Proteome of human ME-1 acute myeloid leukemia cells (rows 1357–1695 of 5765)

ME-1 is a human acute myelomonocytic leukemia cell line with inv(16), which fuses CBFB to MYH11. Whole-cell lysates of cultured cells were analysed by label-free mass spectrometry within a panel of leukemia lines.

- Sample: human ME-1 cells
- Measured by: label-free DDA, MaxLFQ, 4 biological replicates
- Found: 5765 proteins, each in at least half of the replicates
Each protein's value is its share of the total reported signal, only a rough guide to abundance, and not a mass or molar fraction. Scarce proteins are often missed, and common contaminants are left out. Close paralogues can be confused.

symbol,protein_id,protein,abundance (%)
MCCC1,Q96RQ3,"Methylcrotonoyl-CoA carboxylase subunit alpha, mitochondrial",0.013
ARID1A,O14497,AT-rich interactive domain-containing protein 1A,0.013
SMARCE1,Q969G3,SWI/SNF-related matrix-associated actin-dependent regulator of chromatin subfamily E member 1,0.013
NAPRT,Q6XQN6,Nicotinate phosphoribosyltransferase,0.013
GMEB2,Q9UKD1,Glucocorticoid modulatory element-binding protein 2,0.013
RPL38,P63173,Large ribosomal subunit protein eL38,0.013
NUP160,Q12769,Nuclear pore complex protein Nup160,0.013
MRPL46,Q9H2W6,Large ribosomal subunit protein mL46,0.013
CUL1,Q13616,Cullin-1,0.013
SCAMP3,O14828,Secretory carrier-associated membrane protein 3,0.013
CHAMP1,Q96JM3,Chromosome alignment-maintaining phosphoprotein 1,0.013
BCAT2,O15382,"Branched-chain-amino-acid aminotransferase, mitochondrial",0.013
AP2M1,Q96CW1,AP-2 complex subunit mu,0.013
DCXR,Q7Z4W1,L-xylulose reductase,0.013
ACO1,P21399,Cytoplasmic aconitate hydratase,0.013
PTK2B,Q14289,Protein-tyrosine kinase 2-beta,0.013
TMOD3,Q9NYL9,Tropomodulin-3,0.013
ECI1,P42126,"Enoyl-CoA delta isomerase 1, mitochondrial",0.013
SMC2,O95347,Structural maintenance of chromosomes protein 2,0.013
IPO9,Q96P70,Importin-9,0.013
PUS7,Q96PZ0,Pseudouridylate synthase 7 homolog,0.013
CDK1,P06493,Cyclin-dependent kinase 1,0.013
NKRF,O15226,NF-kappa-B-repressing factor,0.013
KIT,P10721,Mast/stem cell growth factor receptor Kit,0.013
KLC1,Q07866,Kinesin light chain 1,0.013
PPT1,P50897,Palmitoyl-protein thioesterase 1,0.013
DDX10,Q13206,Probable ATP-dependent RNA helicase DDX10,0.013
RNASEH2B,Q5TBB1,Ribonuclease H2 subunit B,0.012
HMGN5,P82970,High mobility group nucleosome-binding domain-containing protein 5,0.012
SCYL1,Q96KG9,N-terminal kinase-like protein,0.012
TIAL1,Q01085,Nucleolysin TIAR,0.012
PDCD6,O75340,Programmed cell death protein 6,0.012
RAE1,P78406,mRNA export factor RAE1,0.012
NUP153,P49790,Nuclear pore complex protein Nup153,0.012
FXR1,P51114,RNA-binding protein FXR1,0.012
TPP1,O14773,Tripeptidyl-peptidase 1,0.012
RBM17,Q96I25,Splicing factor 45,0.012
MPP1,Q00013,55 kDa erythrocyte membrane protein,0.012
PARVG,Q9HBI0,Gamma-parvin,0.012
WDR3,Q9UNX4,WD repeat-containing protein 3,0.012
COQ8A,Q8NI60,"Atypical kinase COQ8A, mitochondrial",0.012
POLR1A,O95602,DNA-directed RNA polymerase I subunit RPA1,0.012
AP3D1,O14617,AP-3 complex subunit delta-1,0.012
DFFA,O00273,DNA fragmentation factor subunit alpha,0.012
CMBL,Q96DG6,Carboxymethylenebutenolidase homolog,0.012
ZNF326,Q5BKZ1,DBIRD complex subunit ZNF326,0.012
MRPS27,Q92552,Small ribosomal subunit protein mS27,0.012
MYO1F,O00160,Unconventional myosin-If,0.012
NAPA,P54920,Alpha-soluble NSF attachment protein,0.012
MRPS22,P82650,Small ribosomal subunit protein mS22,0.012
MYCBP,Q99417,c-Myc-binding protein,0.012
SNAP23,O00161,Synaptosomal-associated protein 23,0.012
CISD2,Q8N5K1,CDGSH iron-sulfur domain-containing protein 2,0.012
GGCT,O75223,Gamma-glutamylcyclotransferase,0.012
SEC13,P55735,Protein SEC13 homolog,0.012
AQR,O60306,RNA helicase aquarius,0.012
LIG3,P49916,DNA ligase 3,0.012
VAPB,O95292,Vesicle-associated membrane protein-associated protein B/C,0.012
LYPLA2,O95372,Acyl-protein thioesterase 2,0.012
ACAD9,Q9H845,"Complex I assembly factor ACAD9, mitochondrial",0.012
CUL5,Q93034,Cullin-5,0.012
KDSR,Q06136,3-ketodihydrosphingosine reductase,0.012
PSMD8,P48556,26S proteasome non-ATPase regulatory subunit 8,0.012
NUP54,Q7Z3B4,Nucleoporin p54,0.012
ADRM1,Q16186,Proteasomal ubiquitin receptor ADRM1,0.012
CTNNBL1,Q8WYA6,Beta-catenin-like protein 1,0.012
DAD1,P61803,Dolichyl-diphosphooligosaccharide--protein glycosyltransferase subunit DAD1,0.012
SRRM1,Q8IYB3,Serine/arginine repetitive matrix protein 1,0.012
SNRPC,P09234,U1 small nuclear ribonucleoprotein C,0.012
PSMB3,P49720,Proteasome subunit beta type-3,0.012
SNW1,Q13573,SNW domain-containing protein 1,0.012
SRSF5,Q13243,Serine/arginine-rich splicing factor 5,0.012
ERLIN1,O75477,Erlin-1,0.012
KDM1A,O60341,Lysine-specific histone demethylase 1A,0.012
CNP,P09543,"2',3'-cyclic-nucleotide 3'-phosphodiesterase",0.012
ZW10,O43264,Centromere/kinetochore protein zw10 homolog,0.012
COPG2,Q9UBF2,Coatomer subunit gamma-2,0.012
EEF1E1,O43324,Eukaryotic translation elongation factor 1 epsilon-1,0.012
WRNIP1,Q96S55,ATPase WRNIP1,0.012
PICALM,Q13492,Phosphatidylinositol-binding clathrin assembly protein,0.012
RPA3,P35244,Replication protein A 14 kDa subunit,0.012
OGFR,Q9NZT2,Opioid growth factor receptor,0.012
ABCD3,P28288,ATP-binding cassette sub-family D member 3,0.012
CIAPIN1,Q6FI81,Anamorsin,0.012
RAB3GAP2,Q9H2M9,Rab3 GTPase-activating protein non-catalytic subunit,0.012
DPAGT1,Q9H3H5,UDP-N-acetylglucosamine--dolichyl-phosphate N-acetylglucosaminephosphotransferase,0.012
PSMB9,P28065,Proteasome subunit beta type-9,0.012
CD2AP,Q9Y5K6,CD2-associated protein,0.012
BAG2,O95816,BAG family molecular chaperone regulator 2,0.012
ZFR,Q96KR1,Zinc finger RNA-binding protein,0.012
TXNDC17,Q9BRA2,Thioredoxin domain-containing protein 17,0.012
CEP170,Q5SW79,Centrosomal protein of 170 kDa,0.012
ITGAL,P20701,Integrin alpha-L,0.012
PTPN1,P18031,Tyrosine-protein phosphatase non-receptor type 1,0.012
MRPL37,Q9BZE1,Large ribosomal subunit protein mL37,0.012
HLA-B,P01889,"HLA class I histocompatibility antigen, B alpha chain",0.012
STX7,O15400,Syntaxin-7,0.012
APBB1IP,Q7Z5R6,Amyloid beta A4 precursor protein-binding family B member 1-interacting protein,0.012
PSTPIP2,Q9H939,Proline-serine-threonine phosphatase-interacting protein 2,0.012
DPP7,Q9UHL4,Dipeptidyl peptidase 2,0.012
SLC25A22,Q9H936,Mitochondrial glutamate carrier 1,0.012
NCBP1,Q09161,Nuclear cap-binding protein subunit 1,0.011
NLN,Q9BYT8,"Neurolysin, mitochondrial",0.011
CPSF1,Q10570,Cleavage and polyadenylation specificity factor subunit 1,0.011
ATP6V1E1,P36543,V-type proton ATPase subunit E 1,0.011
CCDC47,Q96A33,PAT complex subunit CCDC47,0.011
TBCE,Q15813,Tubulin-specific chaperone E,0.011
CNPY3,Q9BT09,Protein canopy homolog 3,0.011
GIT1,Q9Y2X7,ARF GTPase-activating protein GIT1,0.011
ACSF2,Q96CM8,"Medium-chain acyl-CoA ligase ACSF2, mitochondrial",0.011
USP15,Q9Y4E8,Ubiquitin carboxyl-terminal hydrolase 15,0.011
PNPO,Q9NVS9,Pyridoxine-5'-phosphate oxidase,0.011
TIMM50,Q3ZCQ8,Mitochondrial import inner membrane translocase subunit TIM50,0.011
NCAPD2,Q15021,Condensin complex subunit 1,0.011
DPYSL3,Q14195,Dihydropyrimidinase-related protein 3,0.011
RBM10,P98175,RNA-binding protein 10,0.011
ATP13A1,Q9HD20,Endoplasmic reticulum transmembrane helix translocase,0.011
ABCF2,Q9UG63,ATP-binding cassette sub-family F member 2,0.011
PIGS,Q96S52,GPI-anchor transamidase component PIGS,0.011
NAA50,Q9GZZ1,N-alpha-acetyltransferase 50,0.011
LSM6,P62312,U6 snRNA-associated Sm-like protein LSm6,0.011
PFDN1,O60925,Prefoldin subunit 1,0.011
NT5C2,P49902,Cytosolic purine 5'-nucleotidase,0.011
SRSF10,O75494,Serine/arginine-rich splicing factor 10,0.011
YTHDF3,Q7Z739,YTH domain-containing family protein 3,0.011
COX17,Q14061,Cytochrome c oxidase copper chaperone,0.011
CPSF7,Q8N684,Cleavage and polyadenylation specificity factor subunit 7,0.011
IDH3B,O43837,"Isocitrate dehydrogenase [NAD] subunit beta, mitochondrial",0.011
ARHGEF1,Q92888,Rho guanine nucleotide exchange factor 1,0.011
DHRS7,Q9Y394,Dehydrogenase/reductase SDR family member 7,0.011
DNAJC13,O75165,DnaJ homolog subfamily C member 13,0.011
BLVRB,P30043,Flavin reductase (NADPH),0.011
EDC4,Q6P2E9,Enhancer of mRNA-decapping protein 4,0.011
RIF1,Q5UIP0,Telomere-associated protein RIF1,0.011
APOBR,Q0VD83,Apolipoprotein B receptor,0.011
TBCD,Q9BTW9,Tubulin-specific chaperone D,0.011
TIMM13,Q9Y5L4,Mitochondrial import inner membrane translocase subunit Tim13,0.011
NOL6,Q9H6R4,Nucleolar protein 6,0.011
LARS2,Q15031,"Leucine--tRNA ligase, mitochondrial",0.011
EMC1,Q8N766,ER membrane protein complex subunit 1,0.011
NEK9,Q8TD19,Serine/threonine-protein kinase Nek9,0.011
JPT1,Q9UK76,Jupiter microtubule associated homolog 1,0.011
NOP14,P78316,Nucleolar protein 14,0.011
ENOPH1,Q9UHY7,Enolase-phosphatase E1,0.011
COQ5,Q5HYK3,"2-methoxy-6-polyprenyl-1,4-benzoquinol methylase, mitochondrial",0.011
COPS4,Q9BT78,COP9 signalosome complex subunit 4,0.011
UBE2O,Q9C0C9,(E3-independent) E2 ubiquitin-conjugating enzyme,0.011
ERMP1,Q7Z2K6,Endoplasmic reticulum metallopeptidase 1,0.011
PSMB4,P28070,Proteasome subunit beta type-4,0.011
RPAP3,Q9H6T3,RNA polymerase II-associated protein 3,0.011
CLASP2,O75122,CLIP-associating protein 2,0.011
EBNA1BP2,Q99848,Probable rRNA-processing protein EBP2,0.011
SLC1A5,Q15758,Neutral amino acid transporter B(0),0.011
STAM,Q92783,Signal transducing adapter molecule 1,0.011
EIF1,P41567,Eukaryotic translation initiation factor 1,0.011
ATAD1,Q8NBU5,Outer mitochondrial transmembrane helix translocase,0.011
DNAJA3,Q96EY1,"DnaJ homolog subfamily A member 3, mitochondrial",0.011
TAPBP,O15533,Tapasin,0.011
DPY30,Q9C005,Protein dpy-30 homolog,0.011
MRI1,Q9BV20,Methylthioribose-1-phosphate isomerase,0.011
THOC3,Q96J01,THO complex subunit 3,0.011
ILK,Q13418,Scaffold protein ILK,0.011
PYCR1,P32322,"Pyrroline-5-carboxylate reductase 1, mitochondrial",0.011
MIA3,Q5JRA6,Transport and Golgi organization protein 1 homolog,0.011
TPSAB1/TPSB2,Q15661,Tryptase alpha/beta-1,0.011
SGTA,O43765,Small glutamine-rich tetratricopeptide repeat-containing protein alpha,0.011
SF3B6,Q9Y3B4,Splicing factor 3B subunit 6,0.011
P3H1,Q32P28,Prolyl 3-hydroxylase 1,0.011
SUMF2,Q8NBJ7,Inactive C-alpha-formylglycine-generating enzyme 2,0.011
MBLAC2,Q68D91,Acyl-coenzyme A thioesterase MBLAC2,0.011
PLRG1,O43660,Pleiotropic regulator 1,0.011
FKBP2,P26885,Peptidyl-prolyl cis-trans isomerase FKBP2,0.011
GALNT1,Q10472,Polypeptide N-acetylgalactosaminyltransferase 1,0.011
ARFGAP2,Q8N6H7,ADP-ribosylation factor GTPase-activating protein 2,0.011
DDX54,Q8TDD1,ATP-dependent RNA helicase DDX54,0.011
SNRPG/SNRPGP15,P62308,Small nuclear ribonucleoprotein G,0.011
GTF2F2,P13984,General transcription factor IIF subunit 2,0.011
DSTN,P60981,Destrin,0.011
DECR1,Q16698,"2,4-dienoyl-CoA reductase [(3E)-enoyl-CoA-producing], mitochondrial",0.011
PPP1R8,Q12972,Nuclear inhibitor of protein phosphatase 1,0.011
FLI1,Q01543,Friend leukemia integration 1 transcription factor,0.011
UFC1,Q9Y3C8,Ubiquitin-fold modifier-conjugating enzyme 1,0.011
ASH2L,Q9UBL3,Set1/Ash2 histone methyltransferase complex subunit ASH2,0.011
SH3KBP1,Q96B97,SH3 domain-containing kinase-binding protein 1,0.011
PSMD14,O00487,26S proteasome non-ATPase regulatory subunit 14,0.011
SIN3A,Q96ST3,Paired amphipathic helix protein Sin3a,0.011
MRPL38,Q96DV4,Large ribosomal subunit protein mL38,0.011
PDE12,Q6L8Q7,"2',5'-phosphodiesterase 12",0.011
EMD,P50402,Emerin,0.011
SLC16A1,P53985,Monocarboxylate transporter 1,0.011
CPNE3,O75131,Copine-3,0.011
AGPAT5,Q9NUQ2,1-acyl-sn-glycerol-3-phosphate acyltransferase epsilon,0.011
ZC3H15,Q8WU90,Zinc finger CCCH domain-containing protein 15,0.011
NHP2,Q9NX24,H/ACA ribonucleoprotein complex subunit 2,0.011
SUPV3L1,Q8IYB8,"ATP-dependent RNA helicase SUPV3L1, mitochondrial",0.011
RTN3,O95197,Reticulon-3,0.011
GMPR,P36959,GMP reductase 1,0.011
KPNA4,O00629,Importin subunit alpha-3,0.011
DHCR7,Q9UBM7,7-dehydrocholesterol reductase,0.011
SYPL1,Q16563,Synaptophysin-like protein 1,0.011
NOC3L,Q8WTT2,Nucleolar complex protein 3 homolog,0.011
MDC1,Q14676,Mediator of DNA damage checkpoint protein 1,0.011
NUP214,P35658,Nuclear pore complex protein Nup214,0.011
THOC5,Q13769,THO complex subunit 5,0.011
UCHL3,P15374,Ubiquitin carboxyl-terminal hydrolase isozyme L3,0.011
HLA-DPA1,P20036,"HLA class II histocompatibility antigen, DP alpha 1 chain",0.011
ACTR1B,P42025,Beta-centractin,0.011
DRG1,Q9Y295,Developmentally-regulated GTP-binding protein 1,0.011
SDF2L1,Q9HCN8,Stromal cell-derived factor 2-like protein 1,0.011
SKIC3,Q6PGP7,Superkiller complex protein 3,0.011
XAB2,Q9HCS7,Pre-mRNA-splicing factor SYF1,0.011
TMED4,Q7Z7H5,Transmembrane emp24 domain-containing protein 4,0.011
PSMB10,P40306,Proteasome subunit beta type-10,0.011
ATP5MK,Q96IX5,"ATP synthase F(0) complex subunit k, mitochondrial",0.011
FCHSD2,O94868,F-BAR and double SH3 domains protein 2,0.011
SLC25A13,Q9UJS0,"Electrogenic aspartate/glutamate antiporter SLC25A13, mitochondrial",0.01
AHCTF1,Q8WYP5,Protein ELYS,0.01
PRCP,P42785,Lysosomal Pro-X carboxypeptidase,0.01
MTX1,Q13505,Metaxin-1,0.01
NUP85,Q9BW27,Nuclear pore complex protein Nup85,0.01
BZW1,Q7L1Q6,eIF5-mimic protein 2,0.01
GFPT1,Q06210,Glutamine--fructose-6-phosphate aminotransferase [isomerizing] 1,0.01
CTSA,P10619,Lysosomal protective protein,0.01
P4HA1,P13674,Prolyl 4-hydroxylase subunit alpha-1,0.01
PLOD3,O60568,Multifunctional procollagen lysine hydroxylase and glycosyltransferase LH3,0.01
ARHGEF7,Q14155,Rho guanine nucleotide exchange factor 7,0.01
GOLGB1,Q14789,Golgin subfamily B member 1,0.01
DIAPH2,O60879,Protein diaphanous homolog 2,0.01
DOCK11,Q5JSL3,Dedicator of cytokinesis protein 11,0.01
CYP51A1,Q16850,Lanosterol 14-alpha demethylase,0.01
GOLGA3,Q08378,Golgin subfamily A member 3,0.01
CLPX,O76031,"ATP-dependent clpX-like chaperone, mitochondrial",0.01
MAD1L1,Q9Y6D9,Mitotic spindle assembly checkpoint protein MAD1,0.01
ARHGAP17,Q68EM7,Rho GTPase-activating protein 17,0.01
PPIG,Q13427,Peptidyl-prolyl cis-trans isomerase G,0.01
PFDN5,Q99471,Prefoldin subunit 5,0.01
NOC4L,Q9BVI4,Nucleolar complex protein 4 homolog,0.01
UNC45A,Q9H3U1,Protein unc-45 homolog A,0.01
TUBG1/TUBG2,P23258,Tubulin gamma-1 chain,0.01
RASAL3,Q86YV0,RAS protein activator like-3,0.01
NDUFB10,O96000,NADH dehydrogenase [ubiquinone] 1 beta subcomplex subunit 10,0.01
LSM8,O95777,U6 snRNA-associated Sm-like protein LSm8,0.01
NDUFS2,O75306,"NADH dehydrogenase [ubiquinone] iron-sulfur protein 2, mitochondrial",0.01
CAPN2,P17655,Calpain-2 catalytic subunit,0.01
DTYMK,P23919,Thymidylate kinase,0.01
RRM1,P23921,Ribonucleoside-diphosphate reductase large subunit,0.01
PTRHD1,Q6GMV3,Putative peptidyl-tRNA hydrolase PTRHD1,0.01
CIAO1,O76071,Probable cytosolic iron-sulfur protein assembly protein CIAO1,0.01
PSMD10,O75832,26S proteasome non-ATPase regulatory subunit 10,0.01
PGRMC2,O15173,Membrane-associated progesterone receptor component 2,0.01
ROCK2,O75116,Rho-associated protein kinase 2,0.01
FTSJ3,Q8IY81,pre-rRNA 2'-O-ribose RNA methyltransferase FTSJ3,0.01
PDXK,O00764,Pyridoxal kinase,0.01
LACTB2,Q53H82,Endoribonuclease LACTB2,0.01
CRKL,P46109,Crk-like protein,0.01
ATP5PF,P18859,"ATP synthase peripheral stalk subunit F6, mitochondrial",0.01
MARCKS,P29966,Myristoylated alanine-rich C-kinase substrate,0.01
POLDIP2,Q9Y2S7,Polymerase delta-interacting protein 2,0.01
PHF5A,Q7RTV0,PHD finger-like domain-containing protein 5A,0.01
PXN,P49023,Paxillin,0.01
PPP3R1,P63098,Calcineurin subunit B type 1,0.01
KIF2A,O00139,Kinesin-like protein KIF2A,0.01
PPIF,P30405,"Peptidyl-prolyl cis-trans isomerase F, mitochondrial",0.01
CPD,O75976,Carboxypeptidase D,0.01
IK,Q13123,Protein Red,0.0099
EPS15L1,Q9UBC2,Epidermal growth factor receptor substrate 15-like 1,0.0099
TBC1D5,Q92609,TBC1 domain family member 5,0.0099
PBRM1,Q86U86,Protein polybromo-1,0.0099
HDHD2,Q9H0R4,Haloacid dehalogenase-like hydrolase domain-containing protein 2,0.0099
PRPF4,O43172,U4/U6 small nuclear ribonucleoprotein Prp4,0.0099
STIM1,Q13586,Stromal interaction molecule 1,0.0099
STAT1,P42224,Signal transducer and activator of transcription 1-alpha/beta,0.0098
FAF2,Q96CS3,FAS-associated factor 2,0.0098
CHTOP,Q9Y3Y2,Chromatin target of PRMT1 protein,0.0098
TRRAP,Q9Y4A5,Transformation/transcription domain-associated protein,0.0098
RNF20,Q5VTR2,E3 ubiquitin-protein ligase BRE1A,0.0098
BDH1,Q02338,"D-beta-hydroxybutyrate dehydrogenase, mitochondrial",0.0098
ARHGAP25,P42331,Rho GTPase-activating protein 25,0.0098
STK4,Q13043,Serine/threonine-protein kinase 4,0.0098
YTHDF2,Q9Y5A9,YTH domain-containing family protein 2,0.0097
KIF11,P52732,Kinesin-like protein KIF11,0.0097
CDC40,O60508,Pre-mRNA-processing factor 17,0.0097
MAP1S,Q66K74,Microtubule-associated protein 1S,0.0097
DDRGK1,Q96HY6,DDRGK domain-containing protein 1,0.0097
BIN1,O00499,Myc box-dependent-interacting protein 1,0.0097
PPM1A,P35813,Protein phosphatase 1A,0.0097
RNASEH2A,O75792,Ribonuclease H2 subunit A,0.0097
NRDC,O43847,Nardilysin,0.0097
GATAD2A,Q86YP4,Transcriptional repressor p66-alpha,0.0097
ASCC3,Q8N3C0,Activating signal cointegrator 1 complex subunit 3,0.0097
PSMB6,P28072,Proteasome subunit beta type-6,0.0097
TBC1D4,O60343,TBC1 domain family member 4,0.0096
CHD1L,Q86WJ1,Chromodomain-helicase-DNA-binding protein 1-like,0.0096
TUBB6,Q9BUF5,Tubulin beta-6 chain,0.0096
EDF1,O60869,Endothelial differentiation-related factor 1,0.0096
THUMPD1,Q9NXG2,THUMP domain-containing protein 1,0.0096
EIF2AK2,P19525,"Interferon-induced, double-stranded RNA-activated protein kinase",0.0096
APLP2,Q06481,Amyloid beta precursor like protein 2,0.0096
NDRG3,Q9UGV2,Protein NDRG3,0.0096
MRPS9,P82933,Small ribosomal subunit protein uS9m,0.0096
PKN1,Q16512,Serine/threonine-protein kinase N1,0.0095
SCAMP1,O15126,Secretory carrier-associated membrane protein 1,0.0095
KPNA2,P52292,Importin subunit alpha-1,0.0095
UBE4A,Q14139,Ubiquitin conjugation factor E4 A,0.0095
GLMN,Q92990,Glomulin,0.0095
IREB2,P48200,Iron-responsive element-binding protein 2,0.0095
RBM27,Q9P2N5,RNA-binding protein 27,0.0094
PSMD4,P55036,26S proteasome non-ATPase regulatory subunit 4,0.0094
PELP1,Q8IZL8,"Proline-, glutamic acid- and leucine-rich protein 1",0.0094
GUSB,P08236,Beta-glucuronidase,0.0094
RPS10,P46783,Small ribosomal subunit protein eS10,0.0094
UTP14A,Q9BVJ6,U3 small nucleolar RNA-associated protein 14 homolog A,0.0094
DDX50,Q9BQ39,ATP-dependent RNA helicase DDX50,0.0094
FAM162A,Q96A26,Protein FAM162A,0.0094
ALDH16A1,Q8IZ83,Aldehyde dehydrogenase family 16 member A1,0.0094
TKFC,Q3LXA3,Triokinase/FMN cyclase,0.0094
PIK3CD,O00329,"Phosphatidylinositol 4,5-bisphosphate 3-kinase catalytic subunit delta isoform",0.0094
PPP6R1,Q9UPN7,Serine/threonine-protein phosphatase 6 regulatory subunit 1,0.0094
LPCAT1,Q8NF37,Lysophosphatidylcholine acyltransferase 1,0.0094
NDUFA5,Q16718,NADH dehydrogenase [ubiquinone] 1 alpha subcomplex subunit 5,0.0094
POLDIP3,Q9BY77,Polymerase delta-interacting protein 3,0.0094
PAIP1,Q9H074,Polyadenylate-binding protein-interacting protein 1,0.0094
UBR5,O95071,E3 ubiquitin-protein ligase UBR5,0.0094
MPST,P25325,3-mercaptopyruvate sulfurtransferase,0.0093
SRSF11,Q05519,Serine/arginine-rich splicing factor 11,0.0093
RPRD1B,Q9NQG5,Regulation of nuclear pre-mRNA domain-containing protein 1B,0.0093
TMEM33,P57088,Transmembrane protein 33,0.0093
UTP15,Q8TED0,U3 small nucleolar RNA-associated protein 15 homolog,0.0093
DDX39A,O00148,ATP-dependent RNA helicase DDX39A,0.0093
NEMF,O60524,Ribosome quality control complex subunit NEMF,0.0093
RAB18,Q9NP72,Ras-related protein Rab-18,0.0093
NUCKS1,Q9H1E3,Nuclear ubiquitous casein and cyclin-dependent kinase substrate 1,0.0093
FUBP3,Q96I24,Far upstream element-binding protein 3,0.0093
PTDSS1,P48651,Phosphatidylserine synthase 1,0.0092
NCSTN,Q92542,Nicastrin,0.0092
ARMC6,Q6NXE6,Armadillo repeat-containing protein 6,0.0092
LSS,P48449,Lanosterol synthase,0.0092
VCPIP1,Q96JH7,Deubiquitinating protein VCPIP1,0.0092
SPARC,P09486,SPARC,0.0092